**Homo sapiens Programmed cell death protein 2 (PDCD2)**

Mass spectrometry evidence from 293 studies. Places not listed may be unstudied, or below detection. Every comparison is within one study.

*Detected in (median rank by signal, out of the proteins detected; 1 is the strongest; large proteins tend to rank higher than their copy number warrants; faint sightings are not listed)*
Flp-In T-REx 293 cells [rank 2200 of 8300 (1 study)]
H1299 cells [rank 2300 of 5900 (2 studies, 1800 to 2800)]
MOLM-13 cells [rank 2500 of 6600 (2 studies, 1300 to 3600)]
Ramos cells [rank 2500 of 5700 (2 studies, 2000 to 3000)]
Flp-In 293 cells [rank 3000 of 7700 (1 study)]
PANC-1 cells [rank 3000 of 7200 (4 studies, 2500 to 3100)]
mesenchymal stem cells [rank 2900 of 6300 (1 study)]
HL-60 cells [rank 2700 of 5400 (3 studies, 1700 to 3900)]
K562 cells [rank 2900 of 6200 (17 studies, middle half 2500 to 4000)]
colon cancer cells [rank 2900 of 6100 (1 study)]
cultured breast cell line [rank 3100 of 6900 (1 study)]
trophectoderm-like cells [rank 3500 of 8600 (1 study)]
lymphoma cell lines [rank 3600 of 9100 (1 study)]
SEM cells [rank 3400 of 8100 (1 study)]
U1 cells (Homo sapiens with Human immunodeficiency virus 1) [rank 3000 of 6400 (1 study)]
iPSC-derived neurons [rank 3400 of 8100 (3 studies, 2600 to 5700)]
embryoid bodies [rank 3200 of 7200 (1 study)]
DLD-1 cells [rank 3700 of 9300 (2 studies, 3500 to 3800)]
RC-K8 cells [rank 3400 of 7800 (1 study)]
U2OS cells [rank 3400 of 7400 (9 studies, middle half 3100 to 3700)]
NCI-H1568 cells [rank 3400 of 7200 (1 study)]
HAP1 cells [rank 3400 of 7100 (8 studies, middle half 2500 to 3900)]
HEK293T cells [rank 3300 of 6700 (24 studies, middle half 2700 to 3900)]
T-REx-293 cells [rank 3500 of 7100 (2 studies, 3400 to 3500)]
HCT116 cells [rank 3200 of 6000 (17 studies, middle half 2800 to 3700)]
U937 cells [rank 3300 of 6400 (3 studies, 2100 to 3700)]
SUM159PT cells [rank 3500 of 6800 (2 studies, 3200 to 3800)]
LNCaP cells [rank 3600 of 7400 (2 studies, 3600 to 3700)]
keratinocytes [rank 3000 of 4900 (1 study)]
OV81.2 cells [rank 3700 of 7200 (1 study)]
SNU-C5 cells (Homo sapiens with Escherichia coli) [rank 4200 of 9100 (1 study)]
HEK293 cells [rank 3700 of 7200 (25 studies, middle half 3200 to 4300)]
HEK293 Flp-In cells [rank 4000 of 8400 (1 study)]
SKOV3-IP1 cells [rank 3500 of 6300 (1 study)]
SNU-C5 cells [rank 3900 of 8000 (1 study)]
EA.hy926 cells [rank 3900 of 7900 (2 studies, 3600 to 4100)]
hTERT RPE-1 cells [rank 3700 of 7100 (1 study)]
A431 cells [rank 4000 of 8000 (2 studies, 2900 to 5000)]
Jurkat cells [rank 3700 of 6700 (8 studies, middle half 2800 to 4100)]
MelJuSo cells [rank 3700 of 6700 (1 study)]
SK-MEL-28 cells [rank 4700 of 11000 (1 study)]
THP-1 cells [rank 3600 of 6100 (6 studies, 1500 to 4000)]
cervical squamous cell carcinoma cells [rank 3700 of 6300 (1 study)]
293T cells [rank 4000 of 7600 (1 study)]
A2780 cells [rank 4000 of 7600 (2 studies, 3700 to 4300)]
293T cells (Homo sapiens with Severe acute respiratory syndrome coronavirus 2) [rank 4000 of 7600 (1 study)]
LX-2 cells [rank 4000 of 7300 (2 studies, 3900 to 4000)]
MCF7 cells [rank 4100 of 7800 (9 studies, middle half 3100 to 4500)]
OV231 cells [rank 3900 of 7200 (1 study)]
BE(2)-C cells [rank 4000 of 7400 (1 study)]
Ewing sarcoma xenograft tumors (Homo sapiens with Mus musculus) [rank 3500 of 5600 (1 study)]
MD55A3 cells [rank 4100 of 7700 (1 study)]
iPSC-derived macrophages [rank 4500 of 9100 (1 study)]
MIA PaCa-2 cells [rank 3800 of 6500 (4 studies, 2800 to 5000)]
HT-1080 cells [rank 4400 of 8500 (2 studies, 4200 to 4500)]
Huh7 cells [rank 4300 of 8200 (5 studies, 3800 to 4500)]
SH-SY5Y cells [rank 4200 of 7800 (6 studies, 3400 to 5100)]
T-ALL cells [rank 4100 of 7500 (1 study)]
A375 cells [rank 4100 of 7400 (6 studies, 3300 to 4600)]
1321N1 cells [rank 5000 of 11000 (1 study)]
LPS141 cells [rank 3900 of 6600 (1 study)]
OVCAR-8 cells [rank 3900 of 6600 (1 study)]
MDA-MB-231 cells [rank 4400 of 8500 (6 studies, 2000 to 5900)]
T47D cells [rank 3700 of 5900 (1 study)]
A375R cells [rank 3700 of 5600 (1 study)]
RKO cells [rank 3900 of 6500 (2 studies, 3400 to 4500)]
MOLT-4 cells [rank 3500 of 5000 (1 study)]
H460 cells [rank 4000 of 6500 (1 study)]
DAOY cells [rank 3800 of 5900 (2 studies, 2700 to 4800)]
T24 cells [rank 4300 of 7700 (2 studies, 3100 to 5600)]
SK-MEL-2 cells [rank 4000 of 6600 (1 study)]
OECM-1 cells [rank 4100 of 6700 (1 study)]
UT-7 cells [rank 3800 of 5900 (1 study)]
KM12 cells [rank 4100 of 6700 (1 study)]
SNU-387 cells [rank 4000 of 6300 (2 studies, 3100 to 4800)]
hESC-derived organoids [rank 4300 of 7200 (1 study)]
PLB-985 cells [rank 3900 of 5900 (1 study)]
SW480 cells [rank 4500 of 7900 (5 studies, 2800 to 6400)]
Huh7 cells (Homo sapiens with Severe acute respiratory syndrome coronavirus 2) [rank 4500 of 7600 (1 study)]
MCF7 and T47D cells [rank 4400 of 7400 (1 study)]
ovarian tumor [rank 4900 of 8900 (1 study)]
embryonic stem cells [rank 4400 of 7200 (3 studies, 4200 to 5400)]
PC-3 cells [rank 4500 of 7600 (3 studies, 4200 to 5100)]
CD4+ T cells [rank 4600 of 7700 (2 studies, 4300 to 4900)]
EBC-1 cells [rank 4400 of 7100 (1 study)]
WM239A cells [rank 4500 of 7200 (1 study)]
cholangiocytes [rank 4600 of 7500 (1 study)]
induced pluripotent stem cells [rank 4700 of 7800 (7 studies, 2300 to 5500)]
iPSC-derived cardiomyocytes [rank 5000 of 8600 (2 studies, 3700 to 6300)]
A549-ACE2 cells (Homo sapiens with Severe acute respiratory syndrome coronavirus 2) [rank 4300 of 6300 (1 study)]
MDA-MB-468 cells [rank 5600 of 11000 (1 study)]
A549-ACE2 cells [rank 4300 of 6300 (1 study)]
neural stem cells [rank 5000 of 8400 (2 studies, 4300 to 5700)]
LS180 cells [rank 5700 of 11000 (1 study)]
AML cells [rank 4500 of 6600 (1 study)]
A549 cells [rank 4900 of 8000 (5 studies, 3600 to 6600)]
THP-1 macrophages [rank 4400 of 6300 (2 studies, 3900 to 4800)]
HepG2 cells [rank 4900 of 8000 (4 studies, 2700 to 5400)]
OCI-Ly1 cells [rank 4900 of 7900 (1 study)]
TEX cells [rank 4500 of 6800 (1 study)]
prostate cancer cells [rank 5400 of 9600 (1 study)]
foreskin fibroblasts [rank 4700 of 7200 (1 study)]
KBM-7 cells [rank 4800 of 7500 (1 study)]
HaCaT cells [rank 5300 of 9000 (2 studies, 4500 to 6000)]
giant cell tumor of bone cells [rank 4700 of 7000 (1 study)]
MEG-01 cells [rank 4800 of 7400 (1 study)]
NCI-H660 cells [rank 5400 of 9500 (1 study)]
SW1463 cells [rank 5200 of 8600 (1 study)]
TIG-3 cells [rank 4600 of 6700 (1 study)]
OVCAR-3 cells [rank 5200 of 8700 (2 studies, 5100 to 5300)]
GP2d cells [rank 4600 of 6700 (1 study)]
umbilical vein endothelial cells [rank 4500 of 6500 (1 study)]
QBI-293 cells [rank 4700 of 7000 (1 study)]
MCF10A cells [rank 5200 of 8400 (2 studies, 4700 to 5700)]
SW620 cells [rank 4700 of 6800 (3 studies, 4300 to 5100)]
leukemic stem/progenitor cells [rank 5100 of 7800 (1 study)]
SaOS-2 cells [rank 4800 of 7000 (1 study)]
HT-29 cells [rank 5500 of 9100 (3 studies, 3500 to 5800)]
LP-1 cells [rank 5200 of 8100 (1 study)]
NALM-6 cells [rank 5300 of 8100 (1 study)]
BLM cells [rank 5300 of 7700 (1 study)]
HMC3 cells [rank 5500 of 8200 (1 study)]
OPM-2 cells [rank 5600 of 8100 (1 study)]
aortic endothelial cells [rank 5900 of 8600 (1 study)]
brain endothelial cells [rank 5800 of 8500 (1 study)]
kidney endothelial cells [rank 5900 of 8500 (1 study)]
colorectal tumor [rank 6400 of 10000 (1 study)]
JJN-3 cells [rank 5900 of 8400 (1 study)]
PSN1 cells [rank 6100 of 8900 (1 study)]
Merkel cell carcinoma xenograft tumor (Homo sapiens with Mus musculus) [rank 7200 of 11000 (1 study)]

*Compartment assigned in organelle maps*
cytosol, including cytoskeleton (UniProt gives nucleus) [HCC827 cells, U251 cells]
cytosol (UniProt gives nucleus) [NCI-H2009 cells]
stress granule (UniProt gives nucleus) [HEK293 cells]

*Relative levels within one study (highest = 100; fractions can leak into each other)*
LCC2 cells 100, SK-BR-3 cells 84, HCC1954 cells 73, MCF7 cells 73, down to HCC1937 cells 51
induced pluripotent stem cells 100, embryoid bodies 66, foreskin fibroblasts 33
MOLT-4 cells 100, Jurkat cells 69, A3 cells 65, HPB-ALL cells 62, down to COG-LL-355h cells 29
HEK293T cells 100, CAL-33 cells 82, Jurkat cells 79, SK-N-AS cells 40
HLF cells 100, HuH-1 cells 100, Huh7 cells 70, HLE cells 68, down to HuH-6 cells 48
PANC-1 cells 100, MIA PaCa-2 cells 82, HPAC cells 43, Panc 10.05 cells 19, down to AsPC-1 cells 2
HuH-1 cells 100, HLF cells 99, Huh7 cells 70, HLE cells 67, down to PH5CM-LTb1 cells 39

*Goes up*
CR-1-31-B (10 nM, 36 h) vs DMSO [BRAF-inhibitor-resistant human A375R melanoma cells selected with PLX4032]: 1.7x (n=4)
heat shock vs control [crude chromatin fraction of human HEK293 cells]: 3.6x (n=3)
heat shock followed by recovery vs control [crude chromatin fraction of human HEK293 cells]: 3.4x (n=3)
MG132 vs DMSO in complete medium [human HEK293T cells]: 1.6x (n=4)
MG132 vs DMSO in cysteine-free medium [human HEK293T cells]: 1.9x (n=4)
narciclasine (24 h) vs DMSO [human HMC3 microglial cells]: 2.1x (n=3)
day 7 of differentiation vs day 0 iPSCs [human Ff-I01 iPSCs differentiated into hepatocyte-like cells in 2D culture]: 1.7x (n=3)
chronic BRAF-inhibitor resistant vs parental, both DMSO-treated [human K029A melanoma cells]: 1.3x (n=3)
pitavastatin plus GGPP vs pitavastatin alone, in BRAF-inhibitor resistant cells [human K029A melanoma cells]: 1.3x (n=3)
PUM2 siRNA vs non-targeting siRNA [human KGN granulosa tumor cells]: 1.6x (n=3)
12 h after enzymatic dissociation vs undissociated monolayer [human induced pluripotent stem cell-derived retinal pigment epithelium monolayers]: 1.8x (n=3)
10 µM TCBPA vs DMSO (8 days) [in vitro differentiated human SGBS adipocytes]: 1.5x (n=4)
VZV infection (48 h) vs uninfected [human SK-N-BE2 neuroblastoma cells]: 1.6x (n=12)
VZV infection (22 h) vs uninfected [human SK-N-BE2 neuroblastoma cells]: quantified only in VZV 22 h (n=4)
MPP8 knockout vs non-targeting control [human SK-N-BE2 neuroblastoma cells expressing Cas9]: 1.7x (n=3)
1 nM R1881 for 28 h vs DMSO [human VCaP prostate cancer cells after 2 days in hormone-deprived medium]: 1.5x (n=3)
etoposide-resistant WERI-ETOR vs parental WERI-RB1 [human WERI-RB1 retinoblastoma cells]: 2.2x (n=5)

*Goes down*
6 Gy irradiation (48 h) vs untreated, in PBRM1 knockout cells [human 1BR3-hTERT immortalized fibroblasts]: 1.7x (n=2)
osteogenic induction for 14 days vs growth medium (day 0), mock control cells [human ASC/TERT1 adipose-derived mesenchymal stem cells carrying an empty vector]: 1.5x (n=3)
doxycycline-induced EWSR1-FLI1 knockdown vs untreated [human CHLA-10 Ewing sarcoma cells with doxycycline-inducible EWSR1-FLI1 shRNA]: 1.8x (n=3)
Torin vs DMSO [cultured human cells (FamC set)]: 1.4x (n=4)
Torin plus ATR inhibitor vs Torin alone [cultured human cells (FamB set)]: 1.5x (n=4)
embryoid bodies vs iPSCs [embryoid bodies differentiated from human hi12 iPSCs vs human hi12 induced pluripotent stem cells]: 1.5x (n=3)
embryoid body differentiation vs undifferentiated stem cells [embryoid bodies differentiated from human H9 embryonic stem cells vs human H9 embryonic stem cells]: 1.4x (n=3)
embryoid body differentiation vs undifferentiated stem cells [embryoid bodies differentiated from human HS980 embryonic stem cells vs human HS980 embryonic stem cells]: 1.3x (n=3)
doxycycline-induced EWSR1-FLI1 knockdown vs untreated [human EW-22 Ewing sarcoma cells with doxycycline-inducible EWSR1-FLI1 shRNA]: 1.7x (n=3)
TGFB1 (10 ng/mL, 48 h) vs untreated [human HCCLM3 hepatocellular carcinoma cells]: quantified only in untreated (n=3)
CB039 (24 h) vs DMSO [human HCT-116 colon cancer cells]: 1.5x (n=4)
indisulam (24 h) vs DMSO [human HCT116 cells]: 1.9x (n=6)
CSC-enriched spheroids in serum-free 3D culture vs adherent parental cells in serum-containing medium [human HCT116 colorectal cancer cells]: 1.8x (n=3)
MRPS27 knockout vs wild type [human HEK293 cells]: 2.5x (n=4)
chronic heat stress 39 °C for 4 days vs 37 °C, wild type [human HEK293T cells]: 2.4x (n=3)
chronic heat stress 39 °C for 1 day vs 37 °C, Hsp90α knockout [human HEK293T cells]: 3.2x (n=3)
chronic heat stress 39 °C for 4 days vs 37 °C, Hsp90α knockout [human HEK293T cells]: 2x (n=3)
chronic heat stress 39 °C for 1 day vs 37 °C, Hsp90β knockout [human HEK293T cells]: 2.8x (n=3)
chronic heat stress 39 °C for 4 days vs 37 °C, Hsp90β knockout [human HEK293T cells]: 2.1x (n=3)
cPDS vs untreated [human HEK293T cells]: 1.6x (n=5)
DMAC1 knockout vs wild type [human HEK293T cells]: 1.6x (n=3)
14 days on 3D PDMS scaffolds vs day 0 [CD34-positive hematopoietic stem cells from mobilized peripheral blood of healthy donors, expanded in vitro]: 1.6x (n=4)
miR-940 overexpression vs control pre-miR transfection [human HT-1080 fibrosarcoma cells]: 1.7x (n=4)
replicative senescent vs proliferative [NP-40-soluble fraction of human IMR90 lung fibroblasts]: 1.5x (n=4)
DMAG-17 (3 days) vs untreated [proliferative early-passage human IMR90 lung fibroblasts]: 1.6x (n=3)
day 2 vs day 0 of neuronal differentiation [H9 human embryonic stem cells differentiating into induced neurons by NGN2 induction]: 1.6x (n=2)
day 4 vs day 0 of neuronal differentiation [H9 human embryonic stem cells differentiating into induced neurons by NGN2 induction]: 2.3x (n=2)
day 6 vs day 0 of neuronal differentiation [H9 human embryonic stem cells differentiating into induced neurons by NGN2 induction]: 2.1x (n=2)
day 8 vs day 0 of neuronal differentiation [H9 human embryonic stem cells differentiating into induced neurons by NGN2 induction]: 2x (n=2); this study has 2 more such comparisons
day 7 of neuronal induction vs undifferentiated iPSCs [human iPSC-derived cells carrying doxycycline-inducible NGN2, cultured feeder-free]: 2.9x (n=3)
day 14 of neuronal induction vs undifferentiated iPSCs [human iPSC-derived cells carrying doxycycline-inducible NGN2, cultured feeder-free]: 2.3x (n=3)
day 60 vs day 5 of maturation, wild type [human iPSC-derived cardiomyocytes]: 9.7x (n=3)
day 17 of differentiation vs day 0 [human induced pluripotent stem cells differentiated into keratinocytes in culture]: 1.6x (n=5)
day 3 of neuronal differentiation vs undifferentiated iPSCs [human KOLF2.1J iPSCs differentiated into neurons in culture]: 1.5x (n=5)
day 7 of neuronal differentiation vs undifferentiated iPSCs [human KOLF2.1J iPSCs differentiated into neurons in culture]: 3.1x (n=5)
day 10 of neuronal differentiation vs undifferentiated iPSCs [human KOLF2.1J iPSCs differentiated into neurons in culture]: 3.3x (n=5)
day 14 of neuronal differentiation vs undifferentiated iPSCs [human KOLF2.1J iPSCs differentiated into neurons in culture]: 3.3x (n=5); this study has 2 more such comparisons
day 1 vs day 0 of doxycycline-induced NGN3 differentiation [human NGN3-inducible iPSC-derived neurons (NGN3m line) differentiated in culture]: 2.2x (n=3)
day 5 vs day 0 of doxycycline-induced NGN3 differentiation [human NGN3-inducible iPSC-derived neurons (NGN3m line) differentiated in culture]: quantified only in Day 0 (n=3)
pitavastatin (24 h) vs DMSO, in BRAF-inhibitor resistant cells [human K029A melanoma cells]: 1.5x (n=3)
heat shock (0 h recovery) vs mock shock [NP-40-soluble proteins of human K562 cells]: 1.6x (n=3)
heat shock (1 h recovery) vs mock shock [NP-40-soluble proteins of human K562 cells]: 1.6x (n=3)
heat shock (2 h recovery) vs mock shock [NP-40-soluble proteins of human K562 cells]: 1.4x (n=3)
heat shock (3 h recovery) vs mock shock [NP-40-soluble proteins of human K562 cells]: 1.4x (n=3)
differentiation day 1 (24 h) vs proliferating myoblasts (day -1) [immortalized human KM155C25 skeletal muscle satellite cells]: 1.4x (n=3)
day 15 of differentiation vs day 0, wild type [human LUHMES cells differentiated towards neurons in culture]: 3.8x (n=3)
cisplatin-resistant vs cisplatin-sensitive [human MDA-MB-231 triple-negative breast cancer cells]: 1.7x (n=3)
palbociclib (7 days) vs DMSO, in serum-containing medium [human MDA-MB-231 breast cancer cells]: 2.1x (n=2)
palbociclib (7 days) vs DMSO, serum-free medium for the last 24 h [human MDA-MB-231 breast cancer cells]: 1.4x (n=3)
doxycycline-induced EWSR1-FLI1 knockdown vs untreated [human MHH-ES-1 Ewing sarcoma cells with doxycycline-inducible EWSR1-FLI1 shRNA]: 1.6x (n=3)
FT709 (10 µM, 24 h) vs DMSO [human MiaPaCa-2 pancreatic cancer cells]: 1.7x (n=6)
E14 (1 µM, 18 h) vs DMSO [human MM.1S multiple myeloma cells]: 2x (n=4)
100 nM crenolanib vs DMSO control [human MOLM-14 acute myeloid leukemia cells]: 1.8x (n=3)
RMC-7977 (168 h) vs DMSO [human PANC-1 pancreatic cancer cells]: 1.7x (n=3)
compound T (48 h) vs DMSO [human PC3 cells]: 2.2x (n=3)
JNJ-64619178 plus indisulam (96 h) vs DMSO [human PSN1 pancreatic cancer cells]: 1.6x (n=8)
day 3 vs day 0 of neuronal induction, 2D culture [human ReNcell neural stem cells differentiated into neurons]: 2.1x (n=2)
day 8 vs day 0 of neuronal induction, 2D culture [human ReNcell neural stem cells differentiated into neurons]: 2.1x (n=2)
day 18 vs day 0 of neuronal induction, 2D culture [human ReNcell neural stem cells differentiated into neurons]: 1.9x (n=2)
day 3 vs day 0 of neuronal induction, 3D culture [human ReNcell neural stem cells differentiated into neurons]: 2.1x (n=2)
day 18 vs day 0 of neuronal induction, 3D culture [human ReNcell neural stem cells differentiated into neurons]: 1.8x (n=2)
differentiated vs undifferentiated, wild type [human SH-SY5Y neuroblastoma cells]: 2.2x (n=3)
FT671 vs DMSO, undifferentiated [human SH-SY5Y neuroblastoma cells]: 1.9x (n=3)
hypoxia vs normoxia, both at pH 6.4 [human SW1222 colorectal cancer cells]: 3.3x (n=3)
acidic pH 6.4 vs pH 7.4, both in hypoxia [human SW1222 colorectal cancer cells]: 2.7x (n=3)
SW620 vs SW480 cells [human SW620 colorectal adenocarcinoma cells vs human SW480 colorectal adenocarcinoma cells]: 1.5x (n=3)
MVA infection (12 h) vs mock-infected (12 h) [PMA-differentiated human THP-1 macrophages]: 1.5x (n=2)
MVA infection with cytosine arabinoside (12 h) vs mock-infected (12 h) [PMA-differentiated human THP-1 macrophages]: 1.4x (n=2)
PMA-differentiated M0 macrophages vs undifferentiated THP-1 monocytes [PMA-differentiated human THP-1 macrophages vs human THP-1 cells]: 2.7x (n=3)
2% DMSO vs N2B27 medium without DMSO [human naive pluripotent stem cells differentiated in 2D culture toward trophectoderm]: 1.6x
prostratin vs untreated [human U937 promonocytic cells]: 1.3x (n=3)

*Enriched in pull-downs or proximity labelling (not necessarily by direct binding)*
HA-EDEM2 pull-down vs empty vector pull-down [anti-HA pull-downs from human A375 melanoma cells]: 15x (n=3)
One-STrEP-LGP2 pull-down vs One-STrEP-Cherry pull-down [Strep-tag pull-downs from human HEK293 cells]: quantified only in LGP2 bait (n=3)
EGFP-MAST1 truncation mast116 pull-down vs EGFP alone [GFP-Trap pull-downs from human HEK293 cells overexpressing EGFP-tagged constructs]: 9.3x (n=3)
EGFP-MAST1 truncation mast168 pull-down vs EGFP alone [GFP-Trap pull-downs from human HEK293 cells overexpressing EGFP-tagged constructs]: 11x (n=3)
anti-TOMM20 antibody vs control IgG [antibody-guided proximity-labeling pull-downs from human HEK293T cells]: 5.5x (n=3)
TwinStrep-AMPK alpha1 pull-down vs vector control pull-down [Strep affinity pull-downs from human HEK293T cells]: 10x (n=3)
Flag-p62 pull-down vs empty vector pull-down [anti-Flag pull-downs from human HEK293T cells]: 47x (n=3)
anti-DCAF1 pull-down vs IgG pull-down, VPR08 (150)-treated cells [immunoprecipitates from human JJN3 myeloma cells]: quantified only in DCAF1 VPR08 150 (n=3)
anti-DCAF1 pull-down vs IgG pull-down, VPR08 (300)-treated cells [immunoprecipitates from human JJN3 myeloma cells]: quantified only in DCAF1 VPR08 300 (n=3)
ERα BAR vs no-primary-antibody control [BAR pull-downs from human MCF7 cells]: 5.1x (n=3)

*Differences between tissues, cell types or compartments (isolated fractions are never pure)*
nucleus vs cytosol, resting cells [Homo sapiens CD4+ T cells]: 1.8x lower (n=3)
membrane/organelle fraction vs cytosol, resting cells [Homo sapiens CD4+ T cells]: 1.9x lower (n=3)
fibroblasts vs iPSCs [Homo sapiens]: 3x lower (n=3)

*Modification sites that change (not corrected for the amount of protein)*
K286 acetylation (Q16342): MS-275 (3 µM, 24 h) vs untreated [human HAP1 cells]: 2x higher (n=3)